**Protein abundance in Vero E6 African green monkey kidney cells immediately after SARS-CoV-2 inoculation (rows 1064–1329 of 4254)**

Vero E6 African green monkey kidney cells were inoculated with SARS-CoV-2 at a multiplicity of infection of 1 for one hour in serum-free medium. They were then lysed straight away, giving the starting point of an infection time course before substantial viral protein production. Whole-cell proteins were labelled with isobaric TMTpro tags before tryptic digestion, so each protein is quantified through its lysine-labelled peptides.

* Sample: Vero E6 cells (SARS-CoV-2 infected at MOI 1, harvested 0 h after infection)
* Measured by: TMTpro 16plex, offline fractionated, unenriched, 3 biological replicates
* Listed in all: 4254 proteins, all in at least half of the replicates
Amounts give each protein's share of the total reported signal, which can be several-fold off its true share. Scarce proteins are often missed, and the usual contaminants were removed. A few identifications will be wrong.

U3 small nucleolar ribonucleoprotein protein MPP10 (MPHOSPH10) [A0A0D9RRV4]: 0.025%; Microtubule crosslinking factor 1 (MTCL1) [A0A0D9RYA7]: 0.025%; Taxilin gamma (TXLNG) [A0A0D9RQM7]: 0.025%; G protein nucleolar 1 (putative) (GNL1) [A0A0D9R772]: 0.025%; Neural cell adhesion molecule 1 (NCAM1) [A0A0D9S2Z2]: 0.025%; Ankyrin 2 (ANK2) [A0A0D9QUX9]: 0.025%; Nuclear cap binding protein subunit 1 (NCBP1) [A0A0D9REV2]: 0.025%; Eukaryotic translation initiation factor 2 alpha kinase 2 (EIF2AK2) [A0A0D9RI08]: 0.025%; Histidyl-tRNA synthetase 2, mitochondrial (HARS2) [A0A0D9RJP4]: 0.025%; Ribosomal protein L37a (A0A0D9S958): 0.025%; RAB8A, member RAS oncogene family (RAB8A) [A0A0D9R0F4]: 0.025%; ATP synthase subunit beta (ATP5F1B) [A0A0D9QYB1]: 0.025%; Methyl-CpG-binding protein 2 (MECP2) [A0A0D9R395]: 0.025%; Thyroid hormone receptor interactor 11 (TRIP11) [A0A0D9RFZ2]: 0.025%; Solute carrier family 25 member 6 (SLC25A6) [A0A0D9RZQ0]: 0.025%; Sodium/potassium-transporting ATPase subunit beta (ATP1B3) [A0A0D9RFQ9]: 0.025%; Aspartyl aminopeptidase (DNPEP) [A0A0D9R6T9]: 0.025%; Thioredoxin related transmembrane protein 3 (TMX3) [A0A0D9S041]: 0.025%; Proteasome subunit beta (PSMB3) [A0A0D9S3F8]: 0.025%; Leucyl-tRNA synthetase 2, mitochondrial (LARS2) [A0A0D9RUW4]: 0.025%; Stem-loop binding protein (SLBP) [A0A0D9RSV1]: 0.025%; Endoplasmic reticulum oxidoreductase 1 alpha (ERO1A) [A0A0D9RRA4]: 0.025%; Histone deacetylase 1 (A0A0D9S7X1): 0.025%; HscB mitochondrial iron-sulfur cluster cochaperone (HSCB) [A0A0D9RC58]: 0.025%; PRA1 family protein (ARL6IP5) [A0A0D9RGU3]: 0.025%; Death inducer-obliterator 1 (DIDO1) [A0A0D9RUJ1]: 0.025%; WASH complex subunit 5 (WASHC5) [A0A0D9RCP9]: 0.025%; PDZ and LIM domain 7 (PDLIM7) [A0A0D9R8T1]: 0.025%.
Ribosomal_L18_c domain-containing protein (A0A0D9SAB7): 0.025%; Serine/threonine-protein phosphatase 2A 56 kDa regulatory subunit (PPP2R5D) [A0A0D9RGJ8]: 0.025%; DEAH-box helicase 16 (DHX16) [A0A0D9R7C7]: 0.025%; BICD cargo adaptor 2 (BICD2) [A0A0D9R4A5]: 0.025%; Cms1 ribosomal small subunit homolog (CMSS1) [A0A0D9R134]: 0.025%; THUMP domain containing 1 (THUMPD1) [A0A0D9R5I5]: 0.025%; Transgelin (TAGLN2) [A0A0D9S3W2]: 0.025%; Polypeptide N-acetylgalactosaminyltransferase (GALNT2) [A0A0D9RDX9]: 0.025%; Nuclear casein kinase and cyclin dependent kinase substrate 1 (NUCKS1) [A0A0D9RQ92]: 0.025%; Serine palmitoyltransferase long chain base subunit 1 (SPTLC1) [A0A0D9R4I0]: 0.025%; BRCA1 associated ATM activator 1 (BRAT1) [A0A0D9RYE9]: 0.025%; Casein kinase II subunit beta (CSNK2B) [A0A0D9R896]: 0.025%; Prostaglandin F2 receptor inhibitor (PTGFRN) [A0A0D9S642]: 0.025%; BCL2 associated athanogene 2 (BAG2) [A0A0D9RLU6]: 0.025%; Vacuole membrane protein 1 (VMP1) [A0A0D9R0P9]: 0.025%; HEXIM P-TEFb complex subunit 1 (HEXIM1) [A0A0D9SCE2]: 0.025%; Solute carrier family 25 member 11 (SLC25A11) [A0A0D9RKI6]: 0.025%; ERCC excision repair 2, TFIIH core complex helicase subunit (ERCC2) [A0A0D9S1W5]: 0.024%; NADH dehydrogenase [ubiquinone] 1 beta subcomplex subunit 8, mitochondrial (NDUFB8) [A0A0D9QZU4]: 0.024%; Enolase superfamily member 1 (ENOSF1) [A0A0D9RYF7]: 0.024%; Serine-protein kinase ATM (ATM) [A0A0D9S2I2]: 0.024%; SHC adaptor protein 1 (SHC1) [A0A0D9S5C2]: 0.024%; Signal recognition particle subunit SRP68 (SRP68) [A0A0D9QY64]: 0.024%; Growth factor receptor bound protein 2 (GRB2) [A0A0D9QXH8]: 0.024%; tRNA (adenine(58)-N(1))-methyltransferase non-catalytic subunit TRM6 (TRMT6) [A0A0D9RLX9]: 0.024%; LSM12 homolog (LSM12) [A0A0D9S125]: 0.024%; Glutaryl-CoA dehydrogenase (GCDH) [A0A0D9R2I5]: 0.024%; Acidic nuclear phosphoprotein 32 family member E (ANP32E) [A0A0D9RZT2]: 0.024%.
Calcium binding protein 39 (CAB39) [A0A0D9R3D3]: 0.024%; Oxysterol-binding protein (OSBPL3) [A0A0D9RNS4]: 0.024%; Phosphoglycerate mutase (BPGM) [A0A0D9RA10]: 0.024%; Proteasome subunit beta (PSMB7) [A0A0D9RM57]: 0.024%; Nuclear RNA export factor 1 (NXF1) [A0A0D9R335]: 0.024%; Small nuclear ribonucleoprotein polypeptide B2 (SNRPB2) [A0A0D9RGY4]: 0.024%; Beta-2-microglobulin (B2M) [A0A0D9RB74]: 0.024%; NADPH--cytochrome P450 reductase (POR) [A0A0D9RZX8]: 0.024%; MAP7 domain containing 1 (MAP7D1) [A0A0D9S7S7]: 0.024%; Chitinase domain containing 1 (CHID1) [A0A0D9RDP8]: 0.024%; Glutamyl-tRNA(Gln) amidotransferase subunit B, mitochondrial (GATB) [A0A0D9S1J3]: 0.024%; Proteasome subunit alpha type (PSMA3) [A0A0D9RPM3]: 0.024%; Succinate--CoA ligase (SUCLG2) [A0A0D9RH12]: 0.024%; Ribosomal RNA processing 15 homolog (RRP15) [A0A0D9RT58]: 0.024%; Anion exchange protein (SLC4A4) [A0A0D9QXT2]: 0.024%; Exportin 5 (XPO5) [A0A0D9RHM3]: 0.024%; Methionine synthase (MTR) [A0A0D9RBF8]: 0.024%; Enolase 2 (ENO2) [A0A0D9RCT5]: 0.024%; Glutathione hydrolase (A0A0D9REB3): 0.024%; Coiled-coil domain containing 93 (CCDC93) [A0A0D9RVF1]: 0.024%; Kinesin-like protein (KIF3A) [A0A0D9RMN6]: 0.024%; PHD finger protein 6 (PHF6) [A0A0D9R5Y5]: 0.024%; Nucleolar and spindle associated protein 1 (NUSAP1) [A0A0D9R5R1]: 0.024%; Nipsnap homolog 1 (NIPSNAP1) [A0A0D9RBC2]: 0.024%; Thioredoxin (A0A0D9SC15): 0.024%; General transcription factor IIIC subunit 2 (GTF3C2) [A0A0D9RBK8]: 0.024%; UTP15 small subunit processome component (UTP15) [A0A0D9RSK1]: 0.024%; Family with sequence similarity 107 member B (FAM107B) [A0A0D9RKV9]: 0.024%.
Cytochrome c heme lyase (HCCS) [A0A0D9RRW9]: 0.024%; Enoyl-CoA delta isomerase 1 (ECI1) [A0A0D9REB6]: 0.024%; Pyrroline-5-carboxylate reductase (PYCR2) [A0A0D9RUU6]: 0.024%; Mitogen-activated protein kinase (MAPK1) [A0A0D9RMI9]: 0.024%; Fibronectin 1 (FN1) [A0A0D9R9X4]: 0.024%; UBX domain protein 4 (UBXN4) [A0A0D9RUV7]: 0.024%; DNA-(apurinic or apyrimidinic site) lyase (A0A0D9RVT5): 0.024%; Ribosomal protein S23 (RPS23) [A0A0D9RQZ1]: 0.024%; Canopy FGF signaling regulator 3 (CNPY3) [A0A0D9RGG3]: 0.024%; Laminin subunit gamma 1 (LAMC1) [A0A0D9RJJ4]: 0.024%; Triosephosphate isomerase (TPI1) [A0A0D9RCV3]: 0.023%; Histone acetyltransferase type B catalytic subunit (HAT1) [A0A0D9RQL6]: 0.023%; Microtubule associated protein 1S (MAP1S) [A0A0D9QZM2]: 0.023%; Regulator of chromosome condensation 2 (RCC2) [A0A0D9S8F2]: 0.023%; Mitogen-activated protein kinase kinase 7 (MAP2K7) [A0A0D9R752]: 0.023%; Tumor suppressing subtransferable candidate 4 (TSSC4) [A0A0D9RBI1]: 0.023%; RNA binding motif protein 15 (RBM15) [A0A0D9S6H4]: 0.023%; 40S ribosomal protein S12 (A0A0D9RVW4): 0.023%; Arp2/3 complex 34 kDa subunit (ARPC2) [A0A0D9R9A4]: 0.023%; Splicing factor 3b subunit 3 (SF3B3) [A0A0D9QWH4]: 0.023%; Leucyl-tRNA synthetase (LARS) [A0A0D9RIN4]: 0.023%; Dihydropyrimidinase like 4 (DPYSL4) [A0A0D9QWJ3]: 0.023%; Density-regulated protein (DENR) [A0A0D9S500]: 0.023%; DIS3 homolog, exosome endoribonuclease and 3-5 exoribonuclease (DIS3) [A0A0D9RYF5]: 0.023%; U2 snRNP auxiliary factor large subunit (U2AF2) [A0A0D9S618]: 0.023%; Ras association domain family member 8 (RASSF8) [A0A0D9R5V9]: 0.023%; Guanine monophosphate synthase (GMPS) [A0A0D9RHX0]: 0.023%; Ubiquitin carboxyl-terminal hydrolase (USP15) [A0A0D9QWY1]: 0.023%.
WD repeat domain 81 (WDR81) [A0A0D9RN62]: 0.023%; DnaJ heat shock protein family (Hsp40) member C11 (DNAJC11) [A0A0D9S8R7]: 0.023%; Aldo_ket_red domain-containing protein (A0A0D9RAA2): 0.023%; MI domain-containing protein (A0A0D9R291): 0.023%; RAB, member of RAS oncogene family like 3 (RABL3) [A0A0D9R492]: 0.023%; AAR2 splicing factor (AAR2) [A0A0D9RCD9]: 0.023%; Nucleophosmin/nucleoplasmin 3 (NPM3) [A0A0D9QZN0]: 0.023%; Oxoglutarate dehydrogenase (OGDH) [A0A0D9RT06]: 0.023%; E3 ubiquitin-protein ligase (NEDD4) [A0A0D9RHB5]: 0.023%; Chromobox 1 (CBX1) [A0A0D9S3Q7]: 0.023%; Craniofacial development protein 1 (CFDP1) [A0A0D9QUM0]: 0.023%; SUMO1 activating enzyme subunit 1 (SAE1) [A0A0D9S2G5]: 0.023%; Kinesin family member 4B (KIF4B) [A0A0D9SEC6]: 0.023%; Zinc finger protein 598 (ZNF598) [A0A0D9RFC1]: 0.023%; Torsin 1A interacting protein 1 (TOR1AIP1) [A0A0D9RIJ3]: 0.023%; AP-3 complex subunit beta (AP3B1) [A0A0D9RRZ2]: 0.023%; BCL10 immune signaling adaptor (BCL10) [A0A0D9S6V4]: 0.023%; Peter pan homolog (PPAN) [A0A0D9R4Z7]: 0.023%; Zw10 kinetochore protein (ZW10) [A0A0D9S319]: 0.023%; Small glutamine rich tetratricopeptide repeat containing alpha (SGTA) [A0A0D9RGF4]: 0.023%; Family with sequence similarity 234 member A (FAM234A) [A0A0D9RKW7]: 0.023%; Formin like 3 (FMNL3) [A0A0D9R173]: 0.023%; Mitochondrial ribosomal protein L3 (MRPL3) [A0A0D9RDQ0]: 0.023%; Plakophilin 2 (PKP2) [A0A0D9R4T8]: 0.023%; Cullin associated and neddylation dissociated 1 (CAND1) [A0A0D9QWF7]: 0.023%; Transformation/transcription domain associated protein (TRRAP) [A0A0D9RYV0]: 0.023%; Cleavage and polyadenylation specificity factor subunit 2 (CPSF2) [A0A0D9RFW7]: 0.023%; Mitochondrial ribosomal protein S27 (MRPS27) [A0A0D9RSX4]: 0.023%.
K Homology domain-containing protein (A0A0D9QZK8): 0.023%; Membrane palmitoylated protein 5 (MPP5) [A0A0D9RLP1]: 0.023%; RUN and FYVE domain containing 1 (RUFY1) [A0A0D9R7X4]: 0.023%; Nucleosome assembly protein 1 like 4 (NAP1L4) [A0A0D9RB24]: 0.023%; Smoothelin (SMTN) [A0A0D9R8Y7]: 0.023%; PDZ domain-containing protein (A0A0D9SBF6): 0.023%; Carbonic anhydrase 2 (CA2) [A0A0D9RL35]: 0.023%; Exonuclease 3-5 domain containing 2 (EXD2) [A0A0D9RKX1]: 0.023%; Minichromosome maintenance complex binding protein (MCMBP) [A0A0D9QXF4]: 0.023%; Mitochondrial calcium uptake 1 (MICU1) [A0A0D9R895]: 0.023%; Septin 7 (SEPTIN7) [A0A0D9RR11]: 0.023%; Golgin A1 (GOLGA1) [A0A0D9RMC8]: 0.023%; SRP receptor subunit alpha (SRPRA) [A0A0D9S4H6]: 0.023%; S-formylglutathione hydrolase (ESD) [A0A0D9RYT5]: 0.023%; Mitochondrial ribosomal protein L37 (MRPL37) [A0A0D9S773]: 0.022%; Actin-related protein 2/3 complex subunit 4 (ARPC4) [A0A0D9RDV7]: 0.022%; Ankyrin repeat and FYVE domain containing 1 (ANKFY1) [A0A0D9RL85]: 0.022%; RAB3 GTPase activating protein catalytic subunit 1 (RAB3GAP1) [A0A0D9RV02]: 0.022%; Aldehyde dehydrogenase 1 family member B1 (ALDH1B1) [A0A0D9S9K6]: 0.022%; Heterogeneous nuclear ribonucleoprotein A/B (A0A0D9S3H8): 0.022%; KOW domain-containing protein (A0A0D9SCB8): 0.022%; GRIP1 associated protein 1 (GRIPAP1) [A0A0D9RKR4]: 0.022%; Nuclear cap-binding protein subunit 2 (NCBP2) [A0A0D9R8M8]: 0.022%; Rho GTPase activating protein 29 (ARHGAP29) [A0A0D9S6Q3]: 0.022%; RAB21, member RAS oncogene family (RAB21) [A0A0D9QVQ1]: 0.022%; Double PHD fingers 2 (DPF2) [A0A0D9R5Y4]: 0.022%; Aspartate aminotransferase (GOT1) [A0A0D9R091]: 0.022%; Sodium/potassium-transporting ATPase subunit alpha (ATP1A1) [A0A0D9S647]: 0.022%.
CAAX prenyl protease (ZMPSTE24) [A0A0D9S7N0]: 0.022%; Protein O-glucosyltransferase 3 (POGLUT3) [A0A0D9S2J5]: 0.022%; Heat shock protein family B (small) member 1 (HSPB1) [A0A0D9RZW6]: 0.022%; Peptidyl-prolyl cis-trans isomerase E (PPIE) [A0A0D9S7P4]: 0.022%; SH3 domain containing GRB2 like 1, endophilin A2 (SH3GL1) [A0A0D9RDV4]: 0.022%; Nucleoporin 153 (NUP153) [A0A0D9R5K0]: 0.022%; Cytochrome c oxidase assembly factor 7 (putative) (COA7) [A0A0D9S796]: 0.022%; Tyrosine-protein phosphatase non-receptor type (PTPN14) [A0A0D9RSP2]: 0.022%; OCRL inositol polyphosphate-5-phosphatase (OCRL) [A0A0D9R7S0]: 0.022%; Symplekin (SYMPK) [A0A0D9S238]: 0.022%; Uncharacterized protein (MTHFD2) [A0A0D9RSM3]: 0.022%; Acyl-CoA thioesterase 13 (ACOT13) [A0A0D9R5Z4]: 0.022%; GULP PTB domain containing engulfment adaptor 1 (GULP1) [A0A0D9RJ54]: 0.022%; RB binding protein 6, ubiquitin ligase (RBBP6) [A0A0D9R2L8]: 0.022%; MLLT1 super elongation complex subunit (MLLT1) [A0A0D9RBF7]: 0.022%; Coiled-coil domain containing 88A (CCDC88A) [A0A0D9RNW0]: 0.022%; Phospholipase D family member 3 (PLD3) [A0A0D9QUS0]: 0.022%; OTU deubiquitinase 4 (OTUD4) [A0A0D9S175]: 0.022%; Surfeit 4 (SURF4) [A0A0D9RRU6]: 0.022%; Anoctamin (ANO6) [A0A0D9R355]: 0.022%; Coatomer subunit epsilon (COPE) [A0A0D9QYY6]: 0.022%; Splicing factor 1 (SF1) [A0A0D9R4I5]: 0.022%; Metadherin (MTDH) [A0A0D9RIX6]: 0.022%; Ataxin 2 (ATXN2) [A0A0D9S3L7]: 0.022%; RNA transcription, translation and transport factor (RTRAF) [A0A0D9RRD3]: 0.022%; Pre-mRNA processing factor 4 (PRPF4) [A0A0D9RJ21]: 0.022%; Mitochondrial ribosomal protein L16 (MRPL16) [A0A0D9R1B2]: 0.022%; Stress-associated endoplasmic reticulum protein (SERP1) [A0A0D9RGL6]: 0.022%.
SCY1 like pseudokinase 1 (SCYL1) [A0A0D9R645]: 0.022%; Ornithine aminotransferase (OAT) [A0A0D9QWX7]: 0.022%; VPS37B subunit of ESCRT-I (VPS37B) [A0A0D9S513]: 0.022%; G-patch domain containing 4 (GPATCH4) [A0A0D9S4T6]: 0.022%; Ubiquitin conjugating enzyme E2 I (UBE2I) [A0A0D9RH83]: 0.022%; Pterin-4 alpha-carbinolamine dehydratase 1 (PCBD1) [A0A0D9R7R9]: 0.022%; Coronin (CORO7) [A0A0D9RAA0]: 0.022%; UBIQUITIN_CONJUGAT_2 domain-containing protein (A0A0D9SB30): 0.022%; Eukaryotic translation initiation factor 2B subunit delta (EIF2B4) [A0A0D9RBT6]: 0.021%; Protein kinase cAMP-dependent type II regulatory subunit alpha (PRKAR2A) [A0A0D9RS93]: 0.021%; WD repeat domain 11 (WDR11) [A0A0D9QXD0]: 0.021%; Tripeptidyl peptidase 1 (TPP1) [A0A0D9QWF8]: 0.021%; Anion exchange protein (SLC4A7) [A0A0D9RBE8]: 0.021%; CREB regulated transcription coactivator 1 (CRTC1) [A0A0D9QZ25]: 0.021%; WW domain binding protein 11 (WBP11) [A0A0D9R7R6]: 0.021%; Destrin, actin depolymerizing factor (DSTN) [A0A0D9RGV9]: 0.021%; NSFL1 cofactor (NSFL1C) [A0A0D9RE03]: 0.021%; Cytochrome b5 type B (CYB5B) [A0A0D9QVW6]: 0.021%; Cytoskeleton associated protein 2 (CKAP2) [A0A0D9RYK4]: 0.021%; Importin 9 (IPO9) [A0A0D9RNH9]: 0.021%; Catenin delta 1 (CTNND1) [A0A0D9R121]: 0.021%; Transducin beta like 2 (TBL2) [A0A0D9S001]: 0.021%; Mitochondrial import receptor subunit TOM20 homolog (A0A0D9S9U5): 0.021%; Mitochondrial fission 1 protein (FIS1) [A0A0D9RZL3]: 0.021%; Serine/threonine kinase receptor associated protein (STRAP) [A0A0D9R7I5]: 0.021%; Ubiquitin conjugating enzyme E2 M (UBE2M) [A0A0D9S6F2]: 0.021%; Mesoderm development LRP chaperone (MESD) [A0A0D9RRG8]: 0.021%; CDGSH iron sulfur domain 3 (CISD3) [A0A0D9S3G4]: 0.021%.
Inner centromere protein (INCENP) [A0A0D9R2F6]: 0.021%; COP9 signalosome subunit 2 (COPS2) [A0A0D9RE31]: 0.021%; ABR activator of RhoGEF and GTPase (ABR) [A0A0D9RNP0]: 0.021%; UBIQUITIN_CONJUGAT_2 domain-containing protein (A0A0D9RW11): 0.021%; Cytochrome P450 family 20 subfamily A member 1 (CYP20A1) [A0A0D9RD81]: 0.021%; Ribosomal RNA processing 7 homolog A (RRP7A) [A0A0D9R028]: 0.021%; Opioid growth factor receptor (OGFR) [A0A0D9RUA2]: 0.021%; COP9 signalosome subunit 5 (COPS5) [A0A0D9RNP2]: 0.021%; Thioredoxin domain-containing protein (PRDX3) [A0A0D9QXJ1]: 0.021%; SMG6 nonsense mediated mRNA decay factor (SMG6) [A0A0D9RMW4]: 0.021%; Prolyl 4-hydroxylase subunit alpha 2 (P4HA2) [A0A0D9RMZ9]: 0.021%; SAC1 like phosphatidylinositide phosphatase (SACM1L) [A0A0D9RUU7]: 0.021%; High mobility group protein B1 (A0A0D9SB94): 0.021%; Myosin XVIIIA (MYO18A) [A0A0D9R3X3]: 0.021%; Thioredoxin domain containing 12 (TXNDC12) [A0A0D9S7A6]: 0.021%; U6 snRNA-associated Sm-like protein LSm1 (LSM1) [A0A0D9RSI2]: 0.021%; NAC alpha domain containing (NACAD) [A0A0D9RT61]: 0.021%; Nuclear receptor corepressor 2 (NCOR2) [A0A0D9S5A8]: 0.021%; Phosphofurin acidic cluster sorting protein 1 (PACS1) [A0A0D9R706]: 0.021%; Receptor protein-tyrosine kinase (EGFR) [A0A0D9RU37]: 0.021%; Exosome component 9 (EXOSC9) [A0A0D9QUN6]: 0.021%; Vesicle amine transport 1 (VAT1) [A0A0D9S1C2]: 0.021%; Solute carrier family 25 member 12 (SLC25A12) [A0A0D9RQN5]: 0.021%; ZPR1 zinc finger (ZPR1) [A0A0D9S386]: 0.021%; Transcription and mRNA export factor ENY2 (ENY2) [A0A0D9RGV8]: 0.021%; Pentatricopeptide repeat domain 3 (PTCD3) [A0A0D9RUP5]: 0.021%; Aldedh domain-containing protein (A0A0D9REE3): 0.021%; PALM2-AKAP2 fusion (PALM2-AKAP2) [A0A0D9RH70]: 0.021%.
Replication factor C subunit 1 (RFC1) [A0A0D9RWI0]: 0.021%; Aminoadipate-semialdehyde dehydrogenase-phosphopantetheinyl transferase (AASDHPPT) [A0A0D9S2B1]: 0.021%; Insulin like growth factor 2 mRNA binding protein 3 (IGF2BP3) [A0A0D9RNC9]: 0.021%; Dehydrogenase/reductase 7 (DHRS7) [A0A0D9RP01]: 0.021%; Transmembrane protein 109 (TMEM109) [A0A0D9R1R2]: 0.021%; EWS RNA binding protein 1 (EWSR1) [A0A0D9RBS5]: 0.021%; U6 snRNA-associated Sm-like protein LSm2 (LSM2) [A0A0D9R8W6]: 0.021%; DEAD-box helicase 6 (DDX6) [A0A0D9S3N9]: 0.021%; RNA polymerase II subunit E (POLR2E) [A0A0D9RIT2]: 0.021%; KH RNA binding domain containing, signal transduction associated 3 (KHDRBS3) [A0A0D9RBP2]: 0.021%; Prolyl endopeptidase like (PREPL) [A0A0D9RLJ3]: 0.021%; Dynein light chain roadblock (DYNLRB2) [A0A0D9S0T0]: 0.02%; Pericentriolar material 1 (PCM1) [A0A0D9RW04]: 0.02%; Interacts with SUPT6H, CTD assembly factor 1 (IWS1) [A0A0D9RWA5]: 0.02%.